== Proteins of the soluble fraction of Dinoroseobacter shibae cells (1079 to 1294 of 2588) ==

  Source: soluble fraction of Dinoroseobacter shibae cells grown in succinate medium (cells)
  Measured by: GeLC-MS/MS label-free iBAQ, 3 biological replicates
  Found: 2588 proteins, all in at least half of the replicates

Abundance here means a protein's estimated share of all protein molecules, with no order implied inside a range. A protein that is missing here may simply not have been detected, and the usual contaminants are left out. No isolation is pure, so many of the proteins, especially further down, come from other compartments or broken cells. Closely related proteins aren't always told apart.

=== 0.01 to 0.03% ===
ATP synthase subunit b 2 (atpF2); GTPase Der (der); cold-shock DNA-binding domain protein[Dinoroseobacter shibae DFL-12 DSM 16493] (Dshi_0009); GCN5-related N-acetyltransferase[Dinoroseobacter shibae DFL-12 DSM 16493] (Dshi_0013); protein of unknown function DUF955[Dinoroseobacter shibae DFL-12 DSM 16493] (Dshi_0050); Uncharacterized protein (Dshi_0101); Uncharacterized peroxidase-related enzyme (Dshi_0121); type I secretion membrane fusion protein[Dinoroseobacter shibae DFL-12 DSM 16493] (Dshi_0138); COQ9 C-terminal domain-containing protein (Dshi_0247); Parvulin-like PPIase (Dshi_0267); aminoglycoside phosphotransferase[Dinoroseobacter shibae DFL-12 DSM 16493] (Dshi_0343); N-acetyltransferase domain-containing protein (Dshi_0350); transcriptional regulator[Dinoroseobacter shibae DFL-12 DSM 16493] (Dshi_0355); DUF3775 domain-containing protein (Dshi_0372).
Uncharacterized protein (Dshi_0377); Uncharacterized protein (Dshi_0472); BPL/LPL catalytic domain-containing protein (Dshi_0497); ribose/xylose/arabinose/galactoside ABC-type[Dinoroseobacter shibae DFL-12 DSM 16493] (Dshi_0531); Twin-arginine translocation pathway signal (Dshi_0566); phosphate acetyltransferase[Dinoroseobacter shibae DFL-12 DSM 16493] (Dshi_0633); NUDIX hydrolase[Dinoroseobacter shibae DFL-12 DSM 16493] (Dshi_0651); gamma-glutamyltransferase[Dinoroseobacter shibae DFL-12 DSM 16493] (Dshi_0675); Glycosyl transferase family 2 (Dshi_0703); chromosomal replication initiator[Dinoroseobacter shibae DFL-12 DSM 16493] (Dshi_0741); transcriptional regulator[Dinoroseobacter shibae DFL-12 DSM 16493] (Dshi_0758); tartrate dehydrogenase[Dinoroseobacter shibae DFL-12 DSM 16493] (Dshi_0775); NAD(+) kinase[Dinoroseobacter shibae DFL-12 DSM 16493] (Dshi_0822); amidohydrolase 2[Dinoroseobacter shibae DFL-12 DSM 16493] (Dshi_0867).
Uncharacterized protein (Dshi_0899); DNA-directed DNA polymerase[Dinoroseobacter shibae DFL-12 DSM 16493] (Dshi_0921); acyl-CoA dehydrogenase domain protein[Dinoroseobacter shibae DFL-12 DSM 16493] (Dshi_1004); tRNA (guanine-N(7)-)-methyltransferase[Dinoroseobacter shibae DFL-12 DSM 16493] (Dshi_1021); TRAP dicarboxylate transporter- DctP subunit[Dinoroseobacter shibae DFL-12 DSM 16493] (Dshi_1035); Asp/Glu racemase[Dinoroseobacter shibae DFL-12 DSM 16493] (Dshi_1038); protein of unknown function DUF74[Dinoroseobacter shibae DFL-12 DSM 16493] (Dshi_1071); type II and III secretion system protein[Dinoroseobacter shibae DFL-12 DSM 16493] (Dshi_1129); cytochrome c oxidase subunit II[Dinoroseobacter shibae DFL-12 DSM 16493] (Dshi_1140); efflux transporter[Dinoroseobacter shibae DFL-12 DSM 16493] (Dshi_1163); protein of unknown function DUF455[Dinoroseobacter shibae DFL-12 DSM 16493] (Dshi_1177); periplasmic binding protein/LacI transcriptional[Dinoroseobacter shibae DFL-12 DSM 16493] (Dshi_1274); pyridoxamine 5-phosphate oxidase-related[Dinoroseobacter shibae DFL-12 DSM 16493] (Dshi_1292); FAD-dependent pyridine nucleotide-disulphide[Dinoroseobacter shibae DFL-12 DSM 16493] (Dshi_1362).
2OG-Fe(II) oxygenase[Dinoroseobacter shibae DFL-12 DSM 16493] (Dshi_1377); mammalian cell entry related domain protein[Dinoroseobacter shibae DFL-12 DSM 16493] (Dshi_1391); hypothetical protein[Dinoroseobacter shibae DFL-12 DSM 16493] (Dshi_1499); DUF1153 domain-containing protein (Dshi_1507); putative carbohydrate kinase[Dinoroseobacter shibae DFL-12 DSM 16493] (Dshi_1547); GTP-binding protein[Dinoroseobacter shibae DFL-12 DSM 16493] (Dshi_1566); porin[Dinoroseobacter shibae DFL-12 DSM 16493] (Dshi_1590); Phytoene synthase (Dshi_1695); putative segregation and condensation protein B[Dinoroseobacter shibae DFL-12 DSM 16493] (Dshi_1724); putative protein methyltransferase[Dinoroseobacter shibae DFL-12 DSM 16493] (Dshi_1732); putative cold shock protein[Dinoroseobacter shibae DFL-12 DSM 16493] (Dshi_1788); putative transcriptional regulator[Dinoroseobacter shibae DFL-12 DSM 16493] (Dshi_1819); nitrile hydratse subunit alpha[Dinoroseobacter shibae DFL-12 DSM 16493] (Dshi_1849); Metallo-beta-lactamase domain-containing protein (Dshi_1920).
YcjX-like family protein[Dinoroseobacter shibae DFL-12 DSM 16493] (Dshi_1937); putative NAD-dependent epimerase/dehydratase[Dinoroseobacter shibae DFL-12 DSM 16493] (Dshi_1956); Carrier domain-containing protein (Dshi_1961); putative TRAP-transporter extracellular[Dinoroseobacter shibae DFL-12 DSM 16493] (Dshi_1971); xylose kinase[Dinoroseobacter shibae DFL-12 DSM 16493] (Dshi_1997); Tat pathway signal sequence domain protein (Dshi_2022); putative allophanate hydrolase subunit 2[Dinoroseobacter shibae DFL-12 DSM 16493] (Dshi_2027); putative allophanate hydrolase subunit 1[Dinoroseobacter shibae DFL-12 DSM 16493] (Dshi_2028); malate/L-lactate dehydrogenase family protein[Dinoroseobacter shibae DFL-12 DSM 16493] (Dshi_2039); phosphoenolpyruvate-protein phosphotransferase[Dinoroseobacter shibae DFL-12 DSM 16493] (Dshi_2062); HTH-type transcriptional regulator[Dinoroseobacter shibae DFL-12 DSM 16493] (Dshi_2079); putative sorbosone/glucose dehydrogenase[Dinoroseobacter shibae DFL-12 DSM 16493] (Dshi_2082); putative ferric uptake regulation protein[Dinoroseobacter shibae DFL-12 DSM 16493] (Dshi_2142); anhydro-N-acetylmuramic acid kinase[Dinoroseobacter shibae DFL-12 DSM 16493] (Dshi_2150).
putative regulatory protein TetR[Dinoroseobacter shibae DFL-12 DSM 16493] (Dshi_2200); putative amino acid ABC transporter[Dinoroseobacter shibae DFL-12 DSM 16493] (Dshi_2221); putative glutamine amidotransferase class-I[Dinoroseobacter shibae DFL-12 DSM 16493] (Dshi_2225); amidohydrolase[Dinoroseobacter shibae DFL-12 DSM 16493] (Dshi_2289); cyclopropane-fatty-acyl-phospholipid synthase[Dinoroseobacter shibae DFL-12 DSM 16493] (Dshi_2317); AAA+ ATPase domain-containing protein (Dshi_2356); Iron-sulfur cluster carrier protein (Dshi_2476); Uncharacterized protein (Dshi_2647); MSP domain-containing protein (Dshi_2666); ABC transporter[Dinoroseobacter shibae DFL-12 DSM 16493] (Dshi_2670); Lipoprotein (Dshi_2793); conserved hypothetical protein[Dinoroseobacter shibae DFL-12 DSM 16493] (Dshi_2831); methylmalonyl-CoA mutase[Dinoroseobacter shibae DFL-12 DSM 16493] (Dshi_2855); Glycosyl transferase family 2 (Dshi_2877).
Proteophosphoglycan (Dshi_2907); putative 2-hydroxychromene-2-carboxylate[Dinoroseobacter shibae DFL-12 DSM 16493] (Dshi_2930); putative cation transport protein[Dinoroseobacter shibae DFL-12 DSM 16493] (Dshi_2942); 3-methyl-2-oxobutanoate[Dinoroseobacter shibae DFL-12 DSM 16493] (Dshi_2966); molybdenum cofactor biosynthesis protein B[Dinoroseobacter shibae DFL-12 DSM 16493] (Dshi_3089); OmpA domain protein[Dinoroseobacter shibae DFL-12 DSM 16493] (Dshi_3101); molybdopterin-converting factor subunit 2[Dinoroseobacter shibae DFL-12 DSM 16493] (Dshi_3103); Putative hydro-lyase Dshi_3152 (Dshi_3152); nitrous-oxide reductase[Dinoroseobacter shibae DFL-12 DSM 16493] (Dshi_3194); CRISPR-associated protein[Dinoroseobacter shibae DFL-12 DSM 16493] (Dshi_3219); protein of unknown function DUF403[Dinoroseobacter shibae DFL-12 DSM 16493] (Dshi_3243); flagellar basal body-associated protein FliL[Dinoroseobacter shibae DFL-12 DSM 16493] (Dshi_3255); glutathione S-transferase[Dinoroseobacter shibae DFL-12 DSM 16493] (Dshi_3308); metallophosphoesterase[Dinoroseobacter shibae DFL-12 DSM 16493] (Dshi_3319).
aminotransferase class-III[Dinoroseobacter shibae DFL-12 DSM 16493] (Dshi_3343); acyl-CoA synthetase (AMP-forming)/AMP-acid[Dinoroseobacter shibae DFL-12 DSM 16493] (Dshi_3403); uroporphyrinogen-III synthase[Dinoroseobacter shibae DFL-12 DSM 16493] (Dshi_3416); aminoglycoside phosphotransferase[Dinoroseobacter shibae DFL-12 DSM 16493] (Dshi_3435); protein GrpE[Dinoroseobacter shibae DFL-12 DSM 16493] (Dshi_3465); 3-carboxy-cis,cis-muconate cycloisomerase[Dinoroseobacter shibae DFL-12 DSM 16493] (Dshi_3474); CCA-adding enzyme[Dinoroseobacter shibae DFL-12 DSM 16493] (Dshi_3489); putative SCP-like extracellular protein[Dinoroseobacter shibae DFL-12 DSM 16493] (Dshi_3495); Lipoprotein (Dshi_3608); iron (metal) dependent repressor[Dinoroseobacter shibae DFL-12 DSM 16493] (Dshi_3611); lytic transglycosylase catalytic[Dinoroseobacter shibae DFL-12 DSM 16493] (Dshi_3643); ATPase (Dshi_3747); protein of unknown function DUF1403[Dinoroseobacter shibae DFL-12 DSM 16493] (Dshi_3752); type IV secretion system protein VirB5[Dinoroseobacter shibae DFL-12 DSM 16493] (Dshi_3979).
ABM domain-containing protein (Dshi_4010); filamentation induced by cAMP protein Fic[Dinoroseobacter shibae DFL-12 DSM 16493] (Dshi_4020); Sulfotransferase family protein (Dshi_4122); aminotransferase class IV[Dinoroseobacter shibae DFL-12 DSM 16493] (Dshi_4206); Elongation factor 4 (lepA); LexA repressor (lexA); Transcriptional repressor NrdR (nrdR); NADH-quinone oxidoreductase subunit D (nuoD); Protein-L-isoaspartate O-methyltransferase (pcm); Peptidyl-tRNA hydrolase (pth); Large ribosomal subunit protein bL31 (rpmE); Holliday junction branch migration complex subunit RuvA (ruvA); Xylose isomerase (xylA).

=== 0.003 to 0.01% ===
Cytochrome c-type biogenesis protein CcmE (ccmE); ribonuclease R[Dinoroseobacter shibae DFL-12 DSM 16493] (Dshi_0015); putative thiol-disulfide oxidoreductase D[Dinoroseobacter shibae DFL-12 DSM 16493] (Dshi_0030); LPS-assembly lipoprotein (Dshi_0056); serine-protein kinase[Dinoroseobacter shibae DFL-12 DSM 16493] (Dshi_0072); transcriptional regulator[Dinoroseobacter shibae DFL-12 DSM 16493] (Dshi_0106); putative glutathione S-transferase[Dinoroseobacter shibae DFL-12 DSM 16493] (Dshi_0169); phosphoglycolate phosphatase[Dinoroseobacter shibae DFL-12 DSM 16493] (Dshi_0316); metallo-beta-lactamase family protein[Dinoroseobacter shibae DFL-12 DSM 16493] (Dshi_0338); two component transcriptional regulator[Dinoroseobacter shibae DFL-12 DSM 16493] (Dshi_0449); Uncharacterized protein (Dshi_0499); cytoplasmic chaperone TorD family protein[Dinoroseobacter shibae DFL-12 DSM 16493] (Dshi_0502).
ribose/xylose/arabinose/galactoside ABC-type[Dinoroseobacter shibae DFL-12 DSM 16493] (Dshi_0517); 5-methylthioribose kinase[Dinoroseobacter shibae DFL-12 DSM 16493] (Dshi_0520); xylose isomerase domain protein TIM barrel[Dinoroseobacter shibae DFL-12 DSM 16493] (Dshi_0533); SseB protein N-terminal domain-containing protein (Dshi_0589); short-chain dehydrogenase/reductase SDR[Dinoroseobacter shibae DFL-12 DSM 16493] (Dshi_0643); cytochrome c552[Dinoroseobacter shibae DFL-12 DSM 16493] (Dshi_0654); cytochrome c oxidase[Dinoroseobacter shibae DFL-12 DSM 16493] (Dshi_0661); Sulfotransferase family protein (Dshi_0677); DUF4174 domain-containing protein (Dshi_0724); Ppx/GppA phosphatase[Dinoroseobacter shibae DFL-12 DSM 16493] (Dshi_0739); glyoxalase/bleomycin resistance[Dinoroseobacter shibae DFL-12 DSM 16493] (Dshi_0767); two component, sigma54 specific, transcriptional[Dinoroseobacter shibae DFL-12 DSM 16493] (Dshi_0823).
histidine kinase[Dinoroseobacter shibae DFL-12 DSM 16493] (Dshi_0824); AMP-dependent synthetase and ligase[Dinoroseobacter shibae DFL-12 DSM 16493] (Dshi_0833); thioesterase superfamily protein[Dinoroseobacter shibae DFL-12 DSM 16493] (Dshi_0844); DUF2948 family protein (Dshi_0978); short-chain dehydrogenase/reductase SDR[Dinoroseobacter shibae DFL-12 DSM 16493] (Dshi_1049); acyl-CoA dehydrogenase domain protein[Dinoroseobacter shibae DFL-12 DSM 16493] (Dshi_1058); heat shock protein DnaJ domain protein[Dinoroseobacter shibae DFL-12 DSM 16493] (Dshi_1202); conserved hypothetical protein[Dinoroseobacter shibae DFL-12 DSM 16493] (Dshi_1267); short-chain dehydrogenase/reductase SDR[Dinoroseobacter shibae DFL-12 DSM 16493] (Dshi_1358); Uncharacterized protein (Dshi_1386); TRAP dicarboxylate transporter- DctP subunit[Dinoroseobacter shibae DFL-12 DSM 16493] (Dshi_1480); putative high-affinity branched-chain amino acid[Dinoroseobacter shibae DFL-12 DSM 16493] (Dshi_1521).
putative DSBA oxidoreductase[Dinoroseobacter shibae DFL-12 DSM 16493] (Dshi_1557); putative polyketide cyclase / dehydrase[Dinoroseobacter shibae DFL-12 DSM 16493] (Dshi_1580); L,D-TPase catalytic domain-containing protein (Dshi_1619); cysteine desulfurase[Dinoroseobacter shibae DFL-12 DSM 16493] (Dshi_1632); alpha-glucosidase[Dinoroseobacter shibae DFL-12 DSM 16493] (Dshi_1649); uroporphyrinogen-III C-methyltransferase[Dinoroseobacter shibae DFL-12 DSM 16493] (Dshi_1692); iron-sulfur cluster assembly accessory protein[Dinoroseobacter shibae DFL-12 DSM 16493] (Dshi_1730); agmatinase[Dinoroseobacter shibae DFL-12 DSM 16493] (Dshi_1735); enoyl-CoA hydratase/isomerase family protein[Dinoroseobacter shibae DFL-12 DSM 16493] (Dshi_1751); putative glutamate--ammonia ligase[Dinoroseobacter shibae DFL-12 DSM 16493] (Dshi_1775); putative transcriptional regulator[Dinoroseobacter shibae DFL-12 DSM 16493] (Dshi_1815); Uncharacterized protein (Dshi_1818).
sulfoacetaldehyde acetyltransferase[Dinoroseobacter shibae DFL-12 DSM 16493] (Dshi_1828); cytosine deaminase[Dinoroseobacter shibae DFL-12 DSM 16493] (Dshi_1943); putative NAD-dependent epimerase/dehydratase[Dinoroseobacter shibae DFL-12 DSM 16493] (Dshi_1958); zinc-containing alcohol dehydrogenase[Dinoroseobacter shibae DFL-12 DSM 16493] (Dshi_2036); serine hydroxymethyltransferase[Dinoroseobacter shibae DFL-12 DSM 16493] (Dshi_2113); putative transcriptional regulator[Dinoroseobacter shibae DFL-12 DSM 16493] (Dshi_2229); putative[Dinoroseobacter shibae DFL-12 DSM 16493] (Dshi_2392); short-chain dehydrogenase/reductase[Dinoroseobacter shibae DFL-12 DSM 16493] (Dshi_2436); protein mraZ[Dinoroseobacter shibae DFL-12 DSM 16493] (Dshi_2475); putative gcrA cell cycle regulator[Dinoroseobacter shibae DFL-12 DSM 16493] (Dshi_2616); putative glycerate dehydrogenase[Dinoroseobacter shibae DFL-12 DSM 16493] (Dshi_2643); guanine deaminase[Dinoroseobacter shibae DFL-12 DSM 16493] (Dshi_2771).
Heme-binding protein (Dshi_2811); peptidase M22[Dinoroseobacter shibae DFL-12 DSM 16493] (Dshi_2840); Uncharacterized protein (Dshi_2879); Uncharacterized protein (Dshi_2897); Phosphoglycerate mutase (Dshi_2980); aldehyde dehydrogenase[Dinoroseobacter shibae DFL-12 DSM 16493] (Dshi_3017); Uncharacterized protein (Dshi_3109); flagellar basal body-associated protein FliL[Dinoroseobacter shibae DFL-12 DSM 16493] (Dshi_3263); L-carnitine dehydratase/bile acid-inducible[Dinoroseobacter shibae DFL-12 DSM 16493] (Dshi_3269); putative formate dehydrogenase accessory protein[Dinoroseobacter shibae DFL-12 DSM 16493] (Dshi_3282); putative molybdopterin biosynthesis protein[Dinoroseobacter shibae DFL-12 DSM 16493] (Dshi_3284); ribosomal protein S6 modification protein[Dinoroseobacter shibae DFL-12 DSM 16493] (Dshi_3341).
tRNA 2-selenouridine synthase[Dinoroseobacter shibae DFL-12 DSM 16493] (Dshi_3349); dephospho-CoA kinase[Dinoroseobacter shibae DFL-12 DSM 16493] (Dshi_3449); oxygen-independent coproporphyrinogen III[Dinoroseobacter shibae DFL-12 DSM 16493] (Dshi_3460); threonine dehydratase biosynthetic[Dinoroseobacter shibae DFL-12 DSM 16493] (Dshi_3473); protein of unknown function DUF448[Dinoroseobacter shibae DFL-12 DSM 16493] (Dshi_3562); PTS IIA-like nitrogen-regulatory protein PtsN[Dinoroseobacter shibae DFL-12 DSM 16493] (Dshi_3582); short chain dehydrogenase[Dinoroseobacter shibae DFL-12 DSM 16493] (Dshi_3712); two component transcriptional regulator, winged[Dinoroseobacter shibae DFL-12 DSM 16493] (Dshi_3772); ErfK/YbiS/YcfS/YnhG family protein[Dinoroseobacter shibae DFL-12 DSM 16493] (Dshi_3781); putative NADH:ubiquinone oxidoreductase complex[Dinoroseobacter shibae DFL-12 DSM 16493] (Dshi_3798); glycerol-3-phosphate dehydrogenase (NAD(P)(+))[Dinoroseobacter shibae DFL-12 DSM 16493] (Dshi_3830); RNA polymerase sigma factor[Dinoroseobacter shibae DFL-12 DSM 16493] (Dshi_3835).
Uncharacterized protein (Dshi_3867); VirB8 family protein[Dinoroseobacter shibae DFL-12 DSM 16493] (Dshi_3980); Rad50/SbcC-type AAA domain-containing protein (Dshi_3986); Uncharacterized protein (Dshi_4138); sulfotransferase[Dinoroseobacter shibae DFL-12 DSM 16493] (Dshi_4140); Integration host factor subunit beta (ihfB); UDP-N-acetylenolpyruvoylglucosamine reductase (murB).